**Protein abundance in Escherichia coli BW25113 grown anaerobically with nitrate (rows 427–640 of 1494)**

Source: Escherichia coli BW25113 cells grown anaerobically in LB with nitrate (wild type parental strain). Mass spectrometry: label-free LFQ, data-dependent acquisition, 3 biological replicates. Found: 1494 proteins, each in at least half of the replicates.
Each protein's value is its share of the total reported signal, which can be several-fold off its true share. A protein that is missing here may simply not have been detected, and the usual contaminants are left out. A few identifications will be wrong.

azoR; 0.029%
ompC; 0.029%
selD; 0.029%
purB; 0.029%
yicC; 0.029%
nrdA; 0.028%
acuI; 0.028%
yaeH; 0.028%
manA; 0.028%
tolB; 0.028%
atpG; 0.028%
ydgA; 0.028%
gshB; 0.028%
ppiD; 0.027%
ybeL; 0.027%
ydbK; 0.027%
nagE; 0.027%
ivy; 0.027%
uxuB; 0.027%
yjjI; 0.027%
moaC; 0.027%
gabT; 0.027%
pmbA; 0.027%
ldhA; 0.027%
gpr; 0.026%
prfC; 0.026%
dsbA; 0.026%
hemL; 0.026%
cpxR; 0.026%
rbfA; 0.026%
hslO; 0.026%
rcsB; 0.026%
aroG; 0.026%
glmU; 0.026%
pepE; 0.026%
uvrA; 0.025%
manZ; 0.025%
hinT; 0.025%
accB; 0.025%
yggX; 0.025%
fucO; 0.025%
proA; 0.025%
fbp; 0.025%
atpF; 0.024%
yhgF; 0.024%
yedD; 0.024%
nanM; 0.024%
narJ; 0.024%
pflA; 0.024%
sthA; 0.024%
slp; 0.024%
gstA; 0.024%
dhaK; 0.024%
potD; 0.024%
ssb; 0.024%
can; 0.024%
thiI; 0.024%
gloA; 0.023%
nanK; 0.023%
hldE; 0.023%
nusB; 0.023%
tehB; 0.023%
ppnN; 0.023%
ptsP; 0.023%
glnH; 0.023%
fruK; 0.023%
preA; 0.023%
ybiB; 0.023%
dcp; 0.022%
glpC; 0.022%
ybaB; 0.022%
hpf; 0.022%
mlaC; 0.022%
der; 0.022%
glgC; 0.021%
ydjA; 0.021%
yeeN; 0.021%
apt; 0.021%
srmB; 0.021%
zapG; 0.021%
dld; 0.021%
rluB; 0.021%
bglA; 0.021%
ftsE; 0.021%
fur; 0.021%
otsA; 0.021%
panC; 0.021%
ribC; 0.021%
gpt; 0.021%
yceF; 0.021%
rhlB; 0.021%
acrA; 0.021%
pdxB; 0.021%
qorA; 0.02%
kdgK; 0.02%
parC; 0.02%
yciN; 0.02%
yajC; 0.02%
glcB; 0.02%
galM; 0.02%
narK; 0.02%
thrC; 0.02%
lrp; 0.019%
helD; 0.019%
glrR; 0.019%
proB; 0.019%
sufB; 0.019%
yfiF; 0.019%
truD; 0.019%
ybaY; 0.019%
mprA; 0.019%
sodA; 0.019%
proX; 0.019%
nuoF; 0.019%
rraA; 0.019%
sseA; 0.019%
ychN; 0.019%
adiA; 0.019%
asd; 0.019%
yciO; 0.019%
ycaC; 0.018%
mfd; 0.018%
ptsG; 0.018%
hflK; 0.018%
murA; 0.018%
nfsA; 0.018%
pssA; 0.018%
lolA; 0.018%
sdhB; 0.018%
mtlA; 0.018%
fumB; 0.018%
moaE; 0.018%
aphA; 0.018%
yhbS; 0.018%
hemY; 0.018%
cydA; 0.017%
atpH; 0.017%
ppsA; 0.017%
ybjP; 0.017%
nudK; 0.017%
kdgR; 0.017%
ndk; 0.017%
rob; 0.017%
ushA; 0.017%
yhhX; 0.017%
glk; 0.017%
msyB; 0.017%
metQ; 0.017%
pspA; 0.017%
gss; 0.017%
zntA; 0.017%
ubiE; 0.017%
ydhR; 0.016%
lipA; 0.016%
rihA; 0.016%
fldA; 0.016%
ahr; 0.016%
yoaB; 0.016%
fdx; 0.016%
ynhG; 0.016%
dxs; 0.016%
yjdM; 0.016%
phoP; 0.016%
sdaA; 0.016%
add; 0.016%
dapB; 0.016%
uspD; 0.016%
msrB; 0.016%
mgtA; 0.016%
ybiT; 0.016%
yccU; 0.016%
trmJ; 0.016%
norV; 0.016%
dsbC; 0.016%
yghA; 0.016%
fdhE; 0.015%
rraB; 0.015%
malM; 0.015%
oxyR; 0.015%
gltB; 0.015%
bglX; 0.015%
sufC; 0.015%
gcvH; 0.015%
mpl; 0.015%
dnaN; 0.015%
rlmL; 0.015%
gnsB; 0.015%
yibN; 0.015%
dcrB; 0.015%
panB; 0.015%
glnB; 0.015%
yeiP; 0.015%
tmaR; 0.015%
dacC; 0.015%
yiiM; 0.015%
iscA; 0.015%
erpA; 0.015%
plsB; 0.014%
ynjE; 0.014%
tgt; 0.014%
murE; 0.014%
galK; 0.014%
tdcG; 0.014%
purR; 0.014%
uspF; 0.014%
minE; 0.014%
seqA; 0.014%
pyrH; 0.014%
narI; 0.014%
rsuA; 0.014%
hyaB; 0.014%
rnc; 0.013%
yajO; 0.013%
secD; 0.013%